Title: Mus musculus Plpp6 (Polyisoprenoid diphosphate/phosphate phosphohydrolase PLPP6) [Q9D4F2]

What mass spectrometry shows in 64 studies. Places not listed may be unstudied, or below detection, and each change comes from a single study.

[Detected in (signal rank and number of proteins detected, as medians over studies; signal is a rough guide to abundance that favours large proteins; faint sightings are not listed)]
- cortex: no. 2700 of 6700 (1 study)
- cerebellum: no. 2900 of 7000 (2 studies, 1900 to 3900)
- corpus callosum: no. 2700 of 5100 (2 studies, 2600 to 2700)
- small intestine epithelium: no. 2800 of 4900 (1 study)
- brain endothelial cells: no. 3400 of 6400 (2 studies, 2700 to 4100)
- T cells: no. 2800 of 4000 (1 study)
- hippocampus: no. 3500 of 6300 (8 studies, middle half 3000 to 3700)
- pancreatic islets: no. 4200 of 8500 (2 studies, 3600 to 4700)
- brain: no. 3700 of 6600 (10 studies, middle half 3200 to 4300)
- hypothalamus: no. 3800 of 6600 (2 studies, 3300 to 4300)
- retina: no. 4100 of 7300 (1 study)
- MIN6 cells: no. 4600 of 8300 (1 study)
- intestinal epithelial cells: no. 4400 of 7300 (1 study)
- stomach: no. 4400 of 7100 (1 study)
- cerebral cortex: no. 4400 of 7200 (3 studies, 3300 to 4900)
- gonadal adipose tissue: no. 4200 of 6400 (1 study)
- hippocampal neurons: no. 4800 of 8000 (1 study)
- brown adipose tissue: no. 4500 of 7000 (2 studies, 3800 to 5200)
- liver: no. 4400 of 6500 (6 studies, 2400 to 6200)
- large intestine: no. 4600 of 7300 (1 study)
- subcutaneous adipose tissue: no. 5100 of 8700 (1 study)
- spinal cord macrophages: no. 5000 of 8400 (1 study)
- podocytes: no. 4900 of 7400 (1 study)
- embryonic fibroblasts: no. 5000 of 7700 (1 study)
- IMG microglial cells: no. 5300 of 8300 (1 study)
- visceral adipose tissue: no. 5500 of 8700 (1 study)
- glomeruli: no. 5900 of 9700 (1 study)
- testis: no. 5500 of 8400 (1 study)
- thalamus: no. 5700 of 8800 (1 study)
- cortical neurons: no. 5600 of 8600 (1 study)
- primary neurons: no. 6000 of 9200 (1 study)
- striatum: no. 5700 of 8300 (2 studies, 5400 to 6000)

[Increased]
- 4 weeks vs 1 week of age, in brain of C57BL/6J mice: 1.8× (n=9)
- Usp30 knockout vs wild type, both restimulated with anti-CD3 for 4.5 h, in in vitro activated cytotoxic T lymphocytes from mouse, maintained in IL-2: 2.2× (n=4)
- Ctu1 knockout vs control, both with 50 nM rapamycin, in mouse EPP2 pancreatic cancer cells with doxycycline-induced Cas9: 1.9× (n=5)
- Elp3 knockout vs control, both with 50 nM rapamycin, in mouse EPP2 pancreatic cancer cells with doxycycline-induced Cas9: 1.9× (n=5)
- 50 nM rapamycin (40 h) vs DMSO in Ctu1 knockout cells, in mouse EPP2 pancreatic cancer cells with doxycycline-induced Cas9: 1.6× (n=5)
- wild-type Citrobacter rodentium infection vs uninfected, in intestinal epithelial cells isolated from the colon of mice: 1.5× (n=2)
- hepatocyte-specific Atg7 knockout vs control, in cytoplasmic fraction of livers from 3-month-old C57BL/6 mice: 2×
- 4 weeks vs 1 week of age, in spleen of C57BL/6J mice: 1.8× (n=10)

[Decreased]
- activated vs naive, in primary B cells from mouse lymph nodes: 2.6× (n=3)
- LPS and IL-4 (24 h) vs naive, in CD19+ B cells sorted from lymph nodes of adult C57BL/6 mice: 2.1× (n=3)
- anti-CD40 (40 h) vs naive, in B cells purified from lymph nodes of adult C57BL/6 mice: 2.2× (n=3)
- anti-CD40 + IL-4 (40 h) vs naive, in B cells purified from lymph nodes of adult C57BL/6 mice: 1.6× (n=3)
- anti-IgM (40 h) vs naive, in B cells purified from lymph nodes of adult C57BL/6 mice: 3.5× (n=3)
- anti-IgM + anti-CD40 (40 h) vs naive, in B cells purified from lymph nodes of adult C57BL/6 mice: 3.8× (n=3); this study has 2 more such comparisons
- Slc6a6 (TauT) knockout vs wild type, in Lin-negative leukemia stem cells sorted from spleens of leukemic mice: 1.6× (n=5)

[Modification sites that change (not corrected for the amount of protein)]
- S19 phosphorylation (Q9D4F2): insulin (100 nM, 10 min) vs no insulin, in dexamethasone-treated cells, in mouse 3T3-L1 adipocytes differentiated in culture: 6.5× higher (n=4)
- S20 phosphorylation (Q9D4F2): insulin (100 nM, 10 min) vs no insulin, in dexamethasone-treated cells, in mouse 3T3-L1 adipocytes differentiated in culture: quantified only in dex insulin (n=4)
- S24 phosphorylation (Q9D4F2): insulin stimulation vs no insulin, both untreated, in 3T3-L1 adipocytes differentiated in culture from fibroblasts: 4.4× higher (n=4)
- S24 phosphorylation (Q9D4F2): insulin (100 nM, 10 min) vs no insulin, in MPQ-treated cells, in mouse 3T3-L1 adipocytes differentiated in culture: 2.5× higher (n=4)
- S24 phosphorylation (Q9D4F2): dexamethasone vs untreated, both insulin-stimulated, in mouse 3T3-L1 adipocytes differentiated in culture: 3× lower (n=4)
- S24 phosphorylation (Q9D4F2): dexamethasone vs untreated, both unstimulated, in mouse 3T3-L1 adipocytes differentiated in culture: 9× lower (n=4)
- S24 phosphorylation (Q9D4F2): JAK2 V617F vs wild-type JAK2, both untreated, in mouse Ba/F3 pro-B cells expressing JAK2: 1.7× higher (n=4)
- S24 phosphorylation (Q9D4F2): EPO vs untreated, wild-type JAK2, in mouse Ba/F3 pro-B cells expressing JAK2: 2.6× higher (n=4)
- S24 phosphorylation (Q9D4F2): ruxolitinib and EPO vs EPO alone, wild-type JAK2, in mouse Ba/F3 pro-B cells expressing JAK2: 1.9× lower (n=4)
- S24 phosphorylation (Q9D4F2): TrkC D240A;D242A knock-in vs wild type, in cortex of 4-6 week-old mice: 1.9× lower (n=4)
- S67 phosphorylation (Q9D4F2): insulin (100 nM, 10 min) vs no insulin, in control cells, in mouse 3T3-L1 adipocytes differentiated in culture: 3.4× lower (n=6)
- S67 phosphorylation (Q9D4F2): insulin (100 nM, 10 min) vs no insulin, in MPQ-treated cells, in mouse 3T3-L1 adipocytes differentiated in culture: 3.2× lower (n=4)
- S67 phosphorylation (Q9D4F2): dexamethasone vs untreated, both unstimulated, in mouse 3T3-L1 adipocytes differentiated in culture: 2.1× lower (n=4)
- S67 phosphorylation (Q9D4F2): TNF vs untreated, both unstimulated, in mouse 3T3-L1 adipocytes differentiated in culture: 3× lower (n=4)
- S67 phosphorylation (Q9D4F2): P301S (PS19) tauopathy model vs wild type, in brain (anterior left hemisphere) of mice: 1.7× higher (n=4)